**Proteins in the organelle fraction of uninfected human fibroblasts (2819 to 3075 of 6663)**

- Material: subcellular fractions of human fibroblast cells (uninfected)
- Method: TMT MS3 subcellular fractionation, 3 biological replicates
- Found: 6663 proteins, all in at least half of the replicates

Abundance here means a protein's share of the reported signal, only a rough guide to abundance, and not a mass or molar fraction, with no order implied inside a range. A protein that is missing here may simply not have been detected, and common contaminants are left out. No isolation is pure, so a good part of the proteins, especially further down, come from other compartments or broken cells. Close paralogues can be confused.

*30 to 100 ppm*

| gene name | protein | annotated in |
| --- | --- | --- |
| AAAS | Aladin | nucleus and nuclear pore complex |
| ABI1 | Abl interactor 1 | cytoplasm and nucleus |
| ACBD3 | Golgi resident protein GCP60 | Golgi and mitochondrion |
| ADAM12 | Disintegrin and metalloproteinase domain-containing protein 12 | cell membrane and secreted |
| ADNP | Activity-dependent neuroprotector homeobox protein | nucleus and chromosome |
| AGO1 | Protein argonaute-1 | cytoplasm and p-body |
| AGPAT3 | 1-acyl-sn-glycerol-3-phosphate acyltransferase gamma | endoplasmic reticulum and nucleus |
| AHCYL2 | Adenosylhomocysteinase 3 | cytoplasm and microsome |
| AKT1 | RAC-alpha serine/threonine-protein kinase | cytoplasm and nucleus |
| ALDH16A1 | Aldehyde dehydrogenase family 16 member A1 |  |
| ALG11 | GDP-Man:Man(3)GlcNAc(2)-PP-Dol alpha-1,2-mannosyltransferase | endoplasmic reticulum |
| ALPK2 | Alpha-protein kinase 2 | basolateral cell membrane |
| AMFR | E3 ubiquitin-protein ligase AMFR | endoplasmic reticulum |
| ANKRD27 | Ankyrin repeat domain-containing protein 27 | early endosome and late endosome |
| ANKRD50 | Ankyrin repeat domain-containing protein 50 | endosome |
| APC | Adenomatous polyposis coli protein | cell junction and adherens junction |
| ARFGAP2 | ADP-ribosylation factor GTPase-activating protein 2 | cytoplasm and Golgi |
| ARFIP2 | Arfaptin-2 | Golgi |
| ARIH1 | E3 ubiquitin-protein ligase ARIH1 | cytoplasm and nucleus |
| ARMC1 | Armadillo repeat-containing protein 1 | cytoplasm and mitochondrion |
| ATG7 | Ubiquitin-like modifier-activating enzyme ATG7 | cytoplasm and preautophagosomal structure |
| ATM | Serine-protein kinase ATM | nucleus and cytoplasmic vesicle |
| ATP6AP2 | Renin receptor | endoplasmic reticulum and lysosome |
| B4GALT1 | Beta-1,4-galactosyltransferase 1 | Golgi and cell membrane |
| BCKDHA | 2-oxoisovalerate dehydrogenase subunit alpha, mitochondrial | mitochondrion |
| BCR | Breakpoint cluster region protein | postsynaptic density and cell projection |
| BMP1 | Bone morphogenetic protein 1 | Golgi and secreted |
| BOP1 | Ribosome biogenesis protein BOP1 | nucleus and nucleolus |
| BPHL | Serine hydrolase BPHL | mitochondrion |
| BPNT1 | 3'(2'),5'-bisphosphate nucleotidase 1 |  |
| BRIX1 | Ribosome biogenesis protein BRX1 homolog | nucleus and nucleolus |
| BUB1B | Mitotic checkpoint serine/threonine-protein kinase BUB1 beta | cytoplasm and nucleus |
| CALCOCO2 | Calcium-binding and coiled-coil domain-containing protein 2 | cytoplasm and perinuclear region |
| CAP2 | Adenylyl cyclase-associated protein 2 | cell membrane |
| CAPG | Macrophage-capping protein | nucleus and cytoplasm |
| CBX5 | Chromobox protein homolog 5 | nucleus and chromosome |
| CCDC51 | Mitochondrial potassium channel | mitochondrion |
| CCNB2 | G2/mitotic-specific cyclin-B2 |  |
| CD47 | Leukocyte surface antigen CD47 | cell membrane |
| CDK13 | Cyclin-dependent kinase 13 | nucleus |
| CEP135 | Centrosomal protein of 135 kDa | cytoplasm and cytoskeleton |
| CEP192 | Centrosomal protein of 192 kDa | cytoplasm and cytoskeleton |
| CEP250 | Centrosome-associated protein CEP250 | cytoplasm and perinuclear region |
| CGAS | Cyclic GMP-AMP synthase | nucleus and chromosome |
| CHCHD1 | Small ribosomal subunit protein mS37 | mitochondrion and nucleus |
| CHERP | Calcium homeostasis endoplasmic reticulum protein | cytoplasm and perinuclear region |
| CHMP1A | Charged multivesicular body protein 1a | cytoplasm and endosome membrane |
| CNOT11 | CCR4-NOT transcription complex subunit 11 | cytoplasm and nucleus |
| CNPY3 | Protein canopy homolog 3 | endoplasmic reticulum |
| CNPY4 | Protein canopy homolog 4 | secreted |
| COL5A3 | Collagen alpha-3(V) chain | secreted and extracellular space |
| COL7A1 | Collagen alpha-1(VII) chain | secreted and extracellular space |
| COMMD8 | COMM domain-containing protein 8 | cytoplasm and nucleus |
| COPS5 | COP9 signalosome complex subunit 5 | cytoplasm and cytosol |
| CORO7 | Coronin-7 | Golgi and cytoplasmic vesicle |
| CPSF2 | Cleavage and polyadenylation specificity factor subunit 2 | nucleus |
| CREB3L1 | Cyclic AMP-responsive element-binding protein 3-like protein 1 | endoplasmic reticulum and nucleus |
| CRELD1 | Protein disulfide isomerase CRELD1 | membrane |
| CRELD2 | Protein disulfide isomerase CRELD2 | endoplasmic reticulum |
| CRNKL1 | Crooked neck-like protein 1 | nucleus |
| CRYZL1 | Quinone oxidoreductase-like protein 1 | early endosome |
| CSNK2A1 | Casein kinase II subunit alpha | nucleus |
| CSRP2 | Cysteine and glycine-rich protein 2 | nucleus |
| CSTF2T | Cleavage stimulation factor subunit 2 tau variant | nucleus |
| CTNNBL1 | Beta-catenin-like protein 1 | nucleus and cytoplasm |
| DCBLD2 | Discoidin, CUB and LCCL domain-containing protein 2 | membrane |
| DCP1B | mRNA-decapping enzyme 1B | cytoplasm and nucleus |
| DCTN3 | Dynactin subunit 3 | cytoplasm and cytoskeleton |
| DCUN1D3 | DCN1-like protein 3 | cell membrane and cytoplasm |
| DDX28 | Probable ATP-dependent RNA helicase DDX28 | nucleus and mitochondrion |
| DDX47 | Probable ATP-dependent RNA helicase DDX47 | nucleus and nucleolus |
| DHX16 | Pre-mRNA-splicing factor ATP-dependent RNA helicase DHX16 | nucleus and nucleoplasm |
| DIP2A | Disco-interacting protein 2 homolog A | cell membrane and mitochondrion |
| DKC1 | H/ACA ribonucleoprotein complex subunit DKC1 | nucleus and nucleolus |
| DMXL1 | DmX-like protein 1 |  |
| DNAAF5 | Dynein axonemal assembly factor 5 | cytoplasm and dynein axonemal particle |
| DOP1B | Protein DOP1B | early endosome membrane and Golgi |
| DPP7 | Dipeptidyl peptidase 2 | lysosome and cytoplasmic vesicle |
| DPY19L1 | Protein C-mannosyl-transferase DPY19L1 | endoplasmic reticulum |
| DTYMK | Thymidylate kinase |  |
| DYNLL2 | Dynein light chain 2, cytoplasmic | cytoplasm and cytoskeleton |
| ECSIT | Evolutionarily conserved signaling intermediate in Toll pathway, mitochondrial | cytoplasm and nucleus |
| EEF1E1 | Eukaryotic translation elongation factor 1 epsilon-1 | cytoplasm and cytosol |
| ELP2 | Elongator complex protein 2 | cytoplasm and nucleus |
| ENDOG | Endonuclease G, mitochondrial | mitochondrion |
| EP400 | E1A-binding protein p400 | nucleus |
| EPB41L5 | Band 4.1-like protein 5 | cytoplasm and cell junction |
| EPN2 | Epsin-2 | cytoplasm and cytoplasmic vesicle |
| ERI3 | ERI1 exoribonuclease 3 |  |
| EXOC6 | Exocyst complex component 6 | cytoplasm and perinuclear region |
| FADS1 | Acyl-CoA (8-3)-desaturase | endoplasmic reticulum and mitochondrion |
| FAM111A | Serine protease FAM111A | nucleus and chromosome |
| FAM50A | Protein FAM50A | nucleus |
| FCHSD2 | F-BAR and double SH3 domains protein 2 | cytoplasm and cell junction |
| FKBP14 | Peptidyl-prolyl cis-trans isomerase FKBP14 | endoplasmic reticulum |
| FMN1 | Formin-1 | nucleus and cytoplasm |
| FSD1 | Fibronectin type III and SPRY domain-containing protein 1 | cytoplasm and cytoskeleton |
| FUCA2 | Plasma alpha-L-fucosidase | secreted |
| GADD45GIP1 | Large ribosomal subunit protein mL64 | mitochondrion and nucleus |
| GCSH | Glycine cleavage system H protein, mitochondrial | mitochondrion |
| GEMIN4 | Gem-associated protein 4 | cytoplasm and nucleus |
| GGCX | Vitamin K-dependent gamma-carboxylase | endoplasmic reticulum |
| GLCE | D-glucuronyl C5-epimerase | Golgi |
| GM2A | Ganglioside GM2 activator | lysosome |
| GNAI3 | Guanine nucleotide-binding protein G(i) subunit alpha-3 | cytoplasm and cell membrane |
| GNL1 | Guanine nucleotide-binding protein-like 1 |  |
| GORAB | RAB6-interacting golgin | cytoplasm and Golgi |
| GORASP1 | Golgi reassembly-stacking protein 1 | Golgi and endoplasmic reticulum |
| GPAT4 | Glycerol-3-phosphate acyltransferase 4 | endoplasmic reticulum |
| GPR108 | Protein GPR108 | Golgi |
| GPT2 | Alanine aminotransferase 2 |  |
| HDAC2 | Histone deacetylase 2 | nucleus and cytoplasm |
| HERC1 | Probable E3 ubiquitin-protein ligase HERC1 | membrane and cytoplasm |
| HNRNPLL | Heterogeneous nuclear ribonucleoprotein L-like |  |
| HPCAL1 | Hippocalcin-like protein 1 | membrane |
| HSPA4L | Heat shock 70 kDa protein 4L | cytoplasm and nucleus |
| HTATSF1 | 17S U2 SnRNP complex component HTATSF1 | nucleus and chromosome |
| HTT | Huntingtin | cytoplasm and nucleus |
| HYCC1 | Hyccin | cytoplasm and cytosol |
| IDUA | Alpha-L-iduronidase | lysosome |
| IFI35 | Interferon-induced 35 kDa protein | cytoplasm and nucleus |
| IK | Protein Red | nucleus and nucleoplasm |
| INCENP | Inner centromere protein | nucleus and chromosome |
| ITFG1 | T-cell immunomodulatory protein | secreted and membrane |
| ITM2C | Integral membrane protein 2C | lysosome and cell membrane |
| JCAD | Junctional cadherin 5-associated protein | cell junction and adherens junction |
| KCNN2 | Small conductance calcium-activated potassium channel protein 2 | membrane and cytoplasm |
| KCTD10 | BTB/POZ domain-containing adapter for CUL3-mediated RhoA degradation protein 3 | nucleus |
| KGD4 | Alpha-ketoglutarate dehydrogenase component 4 | mitochondrion |
| KIF5A | Kinesin heavy chain isoform 5A | cytoplasm and perinuclear region |
| KNSTRN | Small kinetochore-associated protein | nucleus and chromosome |
| KPNA3 | Importin subunit alpha-4 | cytoplasm and nucleus |
| KPNA6 | Importin subunit alpha-7 |  |
| LEMD2 | LEM domain-containing protein 2 | nucleus and cytoplasm |
| LIMCH1 | LIM and calponin homology domains-containing protein 1 | cytoplasm and cytoskeleton |
| LMAN2L | VIP36-like protein | endoplasmic reticulum and Golgi |
| LMBRD2 | G-protein coupled receptor-associated protein LMBRD2 | cell membrane |
| LRCH4 | Leucine-rich repeat and calponin homology domain-containing protein 4 | cell membrane |
| LRP8 | Low-density lipoprotein receptor-related protein 8 | cell membrane and secreted |
| LRSAM1 | E3 ubiquitin-protein ligase LRSAM1 | cytoplasm |
| MACROH2A1 | Core histone macro-H2A.1 | nucleus and chromosome |
| MAD1L1 | Mitotic spindle assembly checkpoint protein MAD1 | nucleus and chromosome |
| MAGED1 | Melanoma-associated antigen D1 | cytoplasm and cell membrane |
| MAN2B2 | Epididymis-specific alpha-mannosidase | secreted |
| MAPK3 | Mitogen-activated protein kinase 3 | cytoplasm and nucleus |
| MARK3 | MAP/microtubule affinity-regulating kinase 3 | cell membrane and cell projection |
| MB21D2 | Nucleotidyltransferase MB21D2 |  |
| MCUB | Calcium uniporter regulatory subunit MCUb, mitochondrial | mitochondrion |
| MFF | Mitochondrial fission factor | mitochondrion and peroxisome |
| MGAT5 | Alpha-1,6-mannosylglycoprotein 6-beta-N-acetylglucosaminyltransferase A | Golgi and secreted |
| MKRN2 | E3 ubiquitin-protein ligase makorin-2 | cytoplasm and nucleus |
| MLKL | Mixed lineage kinase domain-like protein | cytoplasm and cell membrane |
| MPP1 | 55 kDa erythrocyte membrane protein | cell membrane and cell projection |
| MPST | 3-mercaptopyruvate sulfurtransferase | cytoplasm and mitochondrion |
| MRPL14 | Large ribosomal subunit protein uL14m | mitochondrion |
| MRPL40 | Large ribosomal subunit protein mL40 | mitochondrion |
| MRPS11 | Small ribosomal subunit protein uS11m | mitochondrion |
| MTMR9 | Myotubularin-related protein 9 | cytoplasm and cell projection |
| MTRES1 | Mitochondrial transcription rescue factor 1 | mitochondrion |
| MTX3 | Metaxin-3 | mitochondrion |
| MVB12A | Multivesicular body subunit 12A | cytoplasm and nucleus |
| MYCBP | c-Myc-binding protein | cytoplasm and nucleus |
| NAA10 | N-alpha-acetyltransferase 10 | cytoplasm and nucleus |
| NCOR1 | Nuclear receptor corepressor 1 | nucleus |
| NDUFAF4 | NADH dehydrogenase [ubiquinone] 1 alpha subcomplex assembly factor 4 | mitochondrion and membrane |
| NDUFS4 | NADH dehydrogenase [ubiquinone] iron-sulfur protein 4, mitochondrial | mitochondrion |
| NFU1 | NFU1 iron-sulfur cluster scaffold homolog, mitochondrial | mitochondrion and cytoplasm |
| NIPSNAP2 | Protein NipSnap homolog 2 | mitochondrion |
| NUDCD1 | NudC domain-containing protein 1 | cytoplasm and nucleus |
| OBI1 | ORC ubiquitin ligase 1 | chromosome |
| OPTN | Optineurin | cytoplasm and perinuclear region |
| PAK3 | Serine/threonine-protein kinase PAK 3 | cytoplasm |
| PALS1 | Protein PALS1 | Golgi and cell membrane |
| PARP12 | Protein mono-ADP-ribosyltransferase PARP12 | nucleus and Golgi |
| PAWR | PRKC apoptosis WT1 regulator protein | cytoplasm and nucleus |
| PFDN6 | Prefoldin subunit 6 |  |
| PLAUR | Urokinase plasminogen activator surface receptor | cell membrane and cell projection |
| PLD3 | 5'-3' exonuclease PLD3 | endoplasmic reticulum and lysosome |
| PPP2R1B | Serine/threonine-protein phosphatase 2A 65 kDa regulatory subunit A beta isoform |  |
| PPP4R1 | Serine/threonine-protein phosphatase 4 regulatory subunit 1 |  |
| PPT2 | Lysosomal thioesterase PPT2 | lysosome |
| PREPL | Prolyl endopeptidase-like | cytoplasm and cytosol |
| PRPF31 | U4/U6 small nuclear ribonucleoprotein Prp31 | nucleus and cajal body |
| PSMA2 | Proteasome subunit alpha type-2 | cytoplasm and nucleus |
| PSMB7 | Proteasome subunit beta type-7 | cytoplasm and nucleus |
| PSME4 | Proteasome activator complex subunit 4 | cytoplasm and cytosol |
| PTN | Pleiotrophin | secreted |
| PTP4A1 | Protein tyrosine phosphatase type IVA 1 | cell membrane and early endosome |
| PTPRM | Receptor-type tyrosine-protein phosphatase mu | cell membrane |
| PUS7 | Pseudouridylate synthase 7 homolog | nucleus |
| PYM1 | Partner of Y14 and mago | cytoplasm and nucleus |
| Q6ZSR9 | Uncharacterized protein FLJ45252 |  |
| QSOX1 | Sulfhydryl oxidase 1 | Golgi and secreted |
| RAB30 | Ras-related protein Rab-30 | membrane and Golgi |
| RAB8A | Ras-related protein Rab-8A | cell membrane and Golgi |
| RALGPS2 | Ras-specific guanine nucleotide-releasing factor RalGPS2 | cytoplasm and cell membrane |
| RALY | RNA-binding protein Raly | nucleus |
| RBSN | Rabenosyn-5 | cell membrane and early endosome membrane |
| RFC2 | Replication factor C subunit 2 | nucleus |
| RHEB | GTP-binding protein Rheb | endomembrane system and lysosome |
| RIOK2 | Serine/threonine-protein kinase RIO2 | cytoplasm |
| RIPK2 | Receptor-interacting serine/threonine-protein kinase 2 | cytoplasm and cell membrane |
| RNASET2 | Ribonuclease T2 | secreted and lysosome |
| RPL37 | Large ribosomal subunit protein eL37 | cytoplasm |
| RRAGC | Ras-related GTP-binding protein C | cytoplasm and nucleus |
| RRP1B | Ribosomal RNA processing protein 1 homolog B | nucleus and nucleolus |
| RRS1 | Ribosome biogenesis regulatory protein homolog | nucleus and nucleolus |
| RTN4IP1 | NAD(P)H oxidoreductase RTN4IP1, mitochondrial | mitochondrion |
| S100A11 | Protein S100-A11 | cytoplasm and nucleus |
| SAFB | Scaffold attachment factor B1 | nucleus |
| SEMA5A | Semaphorin-5A | membrane |
| SERF2 | Small EDRK-rich factor 2 |  |
| SIAE | Sialate O-acetylesterase | lysosome and cytoplasm |
| SLC12A9 | Solute carrier family 12 member 9 | cell membrane and lysosome |
| SLC27A1 | Long-chain fatty acid transport protein 1 | cell membrane and endomembrane system |
| SMG7 | Nonsense-mediated mRNA decay factor SMG7 | cytoplasm and nucleus |
| SMG9 | Nonsense-mediated mRNA decay factor SMG9 |  |
| SNRPD2 | Small nuclear ribonucleoprotein Sm D2 | cytoplasm and cytosol |
| SNX30 | Sorting nexin-30 | early endosome membrane |
| SORT1 | Sortilin | Golgi and endosome membrane |
| SPPL2A | Signal peptide peptidase-like 2A | late endosome membrane and lysosome |
| SRC | Proto-oncogene tyrosine-protein kinase Src | cell membrane and mitochondrion |
| SRRM1 | Serine/arginine repetitive matrix protein 1 | nucleus |
| SRSF2 | Serine/arginine-rich splicing factor 2 | nucleus and nucleoplasm |
| SSR4 | Translocon-associated protein subunit delta | endoplasmic reticulum |
| STK4 | Serine/threonine-protein kinase 4 | cytoplasm and nucleus |
| SURF4 | Surfeit locus protein 4 | endoplasmic reticulum and Golgi |
| TAF2 | Transcription initiation factor TFIID subunit 2 | nucleus |
| TAMM41 | Phosphatidate cytidylyltransferase, mitochondrial | mitochondrion |
| TBC1D4 | TBC1 domain family member 4 | cytoplasm |
| TBC1D8B | TBC1 domain family member 8B | cytoplasm and cytosol |
| TMEM11 | Transmembrane protein 11, mitochondrial | mitochondrion |
| TOLLIP | Toll-interacting protein | cytoplasm and endosome |
| TOMM5 | Mitochondrial import receptor subunit TOM5 homolog | mitochondrion |
| TRA2B | Transformer-2 protein homolog beta | nucleus |
| TRAPPC5 | Trafficking protein particle complex subunit 5 | Golgi and endoplasmic reticulum |
| TRIM5 | Tripartite motif-containing protein 5 | cytoplasm and nucleus |
| TRMT6 | tRNA (adenine(58)-N(1))-methyltransferase non-catalytic subunit TRM6 | nucleus |
| TSC1 | Hamartin | lysosome and cytoplasm |
| TSNAX | Translin-associated protein X | cytoplasm and perinuclear region |
| TSPO | Translocator protein | mitochondrion |
| TYK2 | Non-receptor tyrosine-protein kinase TYK2 |  |
| UBE2L3 | Ubiquitin-conjugating enzyme E2 L3 | nucleus and cytoplasm |
| UBE3C | Ubiquitin-protein ligase E3C |  |
| UBLCP1 | Ubiquitin-like domain-containing CTD phosphatase 1 | nucleus |
| UBR1 | E3 ubiquitin-protein ligase UBR1 | cytoplasm and cytosol |
| UCHL5 | Ubiquitin carboxyl-terminal hydrolase isozyme L5 | cytoplasm and nucleus |
| USP13 | Ubiquitin carboxyl-terminal hydrolase 13 | cytoplasm |
| UTP4 | U3 small nucleolar RNA-associated protein 4 homolog | nucleus and nucleolus |
| VAV2 | Guanine nucleotide exchange factor VAV2 |  |
| VPS37A | Vacuolar protein sorting-associated protein 37A | late endosome membrane and nucleus |
| VTI1B | Vesicle transport through interaction with t-SNAREs homolog 1B | early endosome membrane and late endosome membrane |
| WASHC2C | WASH complex subunit 2C | early endosome membrane and cell membrane |
| WBP11 | WW domain-binding protein 11 | nucleus and cytoplasm |
| WDR36 | WD repeat-containing protein 36 | nucleus and nucleolus |
| WDR43 | WD repeat-containing protein 43 | nucleus and nucleolus |
| WDR44 | WD repeat-containing protein 44 | cytoplasm and cytosol |